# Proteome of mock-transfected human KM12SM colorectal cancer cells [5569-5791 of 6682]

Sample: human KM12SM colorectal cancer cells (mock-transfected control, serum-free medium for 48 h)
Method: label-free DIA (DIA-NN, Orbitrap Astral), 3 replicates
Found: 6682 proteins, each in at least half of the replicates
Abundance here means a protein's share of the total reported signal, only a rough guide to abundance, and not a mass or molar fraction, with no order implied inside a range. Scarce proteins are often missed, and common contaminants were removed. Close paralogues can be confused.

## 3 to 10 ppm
A1BG; ABCA3; ABCB6; ABCB8; ABHD6; ACTR6; ADCY3; AEBP2; AFDN; AGRN; AIF1L; AKT1S1; ALDH1L1; ALDH3B1; ALKBH4; AMBRA1; ANKRD11; AP3S2; AP4B1; APBB2; ATG14; ATG2B; ATRIP; ATXN1L; AVEN; BAD; BAK1; BANF1.
BCAR3; BCL2L14; BEND3; BLTP2; C15orf39; C2CD2L; CACTIN; CALCOCO2; CAMKMT; CAP2; CAV2; CBX1; CCDC117; CCNYL1; CDC25C; CDC6; CDCA7L; CDK5RAP2; CENPE; CEP152; CHD3; CHP1; CHTF18; CISD3; CIZ1; CLK1; CMIP; COP1.
CTBS; CUEDC1; CYB5R4; DCP2; DEF6; DENND11; DENND1A; DENND4A; DEPDC5; DGCR6L; DNA2; DUS1L; EFCAB14; EPB41L5; ESPL1; FAAH; FASTKD3; FBXL19; FBXO4; GALNT10; GCNT1; GET1; GGA3; GGNBP2; GNA12; GPATCH1; GTF2H4; HAUS3.
HIBADH; IFT140; IL6ST; INTS8; IP6K1; IRAK4; ISOC2; ITPR2; JMJD1C; KANK2; KAT5; KAT6A; KCTD10; KDM1B; KDM5A; KHNYN; KIAA0930; KIAA1191; KIDINS220; KLHL18; LIAS; LIN9; LIPE; LMTK2; LRCH4; LRRC8E; LYSMD2; MALT1.
MANEA; MAP4K3; MARF1; MBOAT2; MCTP2; MED12; MIS18A; MMP15; MND1; MON1A; MPZL2; MRTFA; MTRR; MTX3; MYADM; MYEF2; NDRG1; NDUFA3; NEDD9; NUB1; NUDT15; PAFAH2; PBLD; PBX2; PCMTD1; PDCD2; PDE3B; PDE4DIP.
PIAS4; POGLUT2; POLG2; POMGNT1; PON3; POP7; PPP1R16A; PPP1R3D; PPP2R2D; PRKAR2B; PRKRIP1; PROSER1; PTP4A2; PTPN3; RAB3D; RALGPS2; RAP1GAP2; RASSF7; RETREG3; REXO1; RIGI; RIOK2; RNF10; RPP40; RPS24; RREB1; SAP30L; SASS6.
SCAPER; SCD5; SESN2; SHB; SHROOM1; SIRT5; SKA3; SKI; SLC12A9; SLC33A1; SLC44A3; SLC5A1; SLFN5; SLU7; SNRNP48; SNX14; SOD1; SORBS2; SPC24; SPG11; SPPL2B; SRCAP; STN1; SUPT4H1; TAF6L; TAPBPL; TAPT1; TBC1D22B.
TBL1X; TCF12; TCF20; TEDC1; TESC; TEX2; TMEM131L; TMUB2; TRAPPC14; TUSC2; TXNIP; ULK3; USP54; UXS1; VPS13D; VPS37A; VPS39; VPS54; WASHC2A; WDR37; WDR47; WDR59; WWP1; YAF2; ZBTB10; ZBTB11; ZBTB33.